**Squalene epoxidase ERG1 (ERG1), Saccharomyces cerevisiae**

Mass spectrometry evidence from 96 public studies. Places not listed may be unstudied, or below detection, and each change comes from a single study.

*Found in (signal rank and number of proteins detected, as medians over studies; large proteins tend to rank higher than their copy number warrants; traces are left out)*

- cultured cells; no. 720 of 3000 (80 studies, middle half 540 to 920)
- colonies; no. 1700 of 2500 (1 study)

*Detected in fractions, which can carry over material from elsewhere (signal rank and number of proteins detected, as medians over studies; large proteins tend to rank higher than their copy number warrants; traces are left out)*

- cultured cells, ER membranes, Elo3 immunoisolation; no. 32 of 2100 (1 study)
- cultured cells, vacuolar membrane; no. 49 of 2600 (1 study)
- cultured cells, ER membranes, Rtn1 immunoisolation; no. 44 of 1600 (1 study)
- cultured cells, 6,000 g pellet; no. 170 of 4000 (1 study)
- cultured cells, carbonate-washed membranes; no. 200 of 2900 (1 study)
- cultured cells, vacuoles; no. 170 of 2000 (2 studies, 92 to 250)
- cultured cells, 1,000 g pellet; no. 240 of 3900 (1 study)
- cultured cells, 3,000 g pellet; no. 240 of 3900 (1 study)
- cultured cells, nucleus; no. 240 of 3400 (2 studies, 160 to 320)
- cultured cells, 12,000 g pellet; no. 260 of 3600 (1 study)
- cultured cells, insoluble fraction; no. 310 of 3000 (2 studies, 220 to 400)
- cultured cells, mitochondria; no. 380 of 3000 (3 studies, 180 to 750)
- cultured cells, ribosomes; no. 400 of 1900 (1 study)
- cultured cells, 24,000 g pellet; no. 560 of 3400 (1 study)
- cultured cells, crude membranes; no. 570 of 3500 (1 study)
- cultured cells, soluble fraction; no. 460 of 1800 (1 study)
- cultured cells, chromatin; no. 920 of 4300 (2 studies, 780 to 1100)

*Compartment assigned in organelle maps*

- endoplasmic reticulum; yeast cells

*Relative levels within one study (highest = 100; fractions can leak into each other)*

- fractions of cultured cells: ER membranes, Rtn1 immunoisolation 100, carbonate-washed membranes 18, crude membranes 8, whole 5
- fractions of cultured cells: 6,000 g pellet 100, 3,000 g pellet 95, 1,000 g pellet 86, 12,000 g pellet 50, down to cytosol 1

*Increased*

- Saccharomyces cerevisiae yeast cells in beer fermentation; 24 h vs start of fermentation: 2.7× (n=2)
- wild-type Saccharomyces cerevisiae cells grown in SCD medium; rpn4 deletion vs wild type, both untreated: 2.1× (n=4)
- Saccharomyces cerevisiae bioethanol strain Ethanol Red grown in anaerobic glucose-limited chemostats; 12 °C vs 30 °C: 4.8× (n=3)
- chromatin fraction of alpha-factor G1-arrested Saccharomyces cerevisiae cells; Zeocin vs untreated, in wild-type cells: 1.4× (n=3)
- Saccharomyces cerevisiae cells; 2 h recovery vs YPE growth, wild type: 2.1× (n=3)
- whole cells of Saccharomyces cerevisiae strain BY4741; oleate vs glucose as carbon source: 4.8× (n=4)

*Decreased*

- wild-type Saccharomyces cerevisiae cells grown in SCD medium; tunicamycin (4 h) vs untreated: 2.1× (n=4)
- wild-type Saccharomyces cerevisiae cells grown in SCD medium; tunicamycin (4 h) vs untreated, in rpn4 deletion cells: 1.7× (n=4)
- Saccharomyces cerevisiae chemostat cultures at dilution rate 0.2 per hour; nitrogen limitation (C/N 30) vs carbon limitation: 3.5× (n=2)
- Saccharomyces cerevisiae chemostat cultures at dilution rate 0.2 per hour; nitrogen limitation (C/N 50) vs carbon limitation: 3.9× (n=2)
- Saccharomyces cerevisiae chemostat cultures at dilution rate 0.2 per hour; nitrogen limitation (C/N 115) vs carbon limitation: 4.9× (n=2)
- BY4741 yeast cells; NatA knockout vs wild type, both grown on glycerol: 2.4× (n=3)
- glucose-limited chemostat cultures of Saccharomyces cerevisiae CEN.PK113-7D; two-compartment scale-down system with glucose gradients vs single well-mixed chemostat: 3.6× (n=18)
- Saccharomyces cerevisiae cells grown in synthetic complete glucose medium; ups1Δ vs wild type: 1.6× (n=4)
- exponentially growing Saccharomyces cerevisiae W303 cells in YEPD medium at 25 °C; ubc4 deletion vs wild type: 1.4× (n=3)
- Saccharomyces cerevisiae BY4741 cells grown in YPD; tif51A-3 eIF5A mutant vs wild-type, both at 25°C: 2.5× (n=3)
- clarified lysate of Saccharomyces cerevisiae BY4742 cells from log-phase culture; desiccated and rehydrated soluble fraction vs total lysate: 3.1× (n=3)
- whole-cell homogenate of Saccharomyces cerevisiae (strain SSY122) cells grown in SCD medium; 8 mM DTT (2 h) vs untreated: 5.1× (n=3)
- whole-cell homogenate of Saccharomyces cerevisiae (strain SSY122) cells grown in SCD medium; 2 ug/ml tunicamycin (3 h) vs untreated: 2.1× (n=3)
- Saccharomyces cerevisiae cells; ethanol vs glucose as carbon source, wild type: 2× (n=4)
- haploid Saccharomyces cerevisiae cells grown in SCD medium; prior heat shock vs no heat shock, 1 h glucose starvation: 1.6× (n=4)
- haploid Saccharomyces cerevisiae cells grown in SCD medium; prior heat shock vs no heat shock, 20 h glucose starvation: 2.3× (n=4)
- mitochondria isolated from Saccharomyces cerevisiae YPH499 cells; 37 °C vs 23 °C in wild type: 2.7× (n=4)

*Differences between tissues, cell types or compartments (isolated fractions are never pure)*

- high-speed sedimentation fractions of cross-linked lysate of Saccharomyces cerevisiae cells expressing Myc-tagged Tpk3; pellet vs supernatant fraction, unstressed: 6.9× lower (n=3)
- Saccharomyces cerevisiae cells expressing Elo3 bait grown in SCD complete medium; Elo3-isolated ER membranes vs whole cell lysate: 16× higher (n=3)
- Saccharomyces cerevisiae cells expressing Rtn1 bait grown in SCD complete medium; Rtn1-isolated ER membranes vs whole cell lysate: 14× higher (n=3)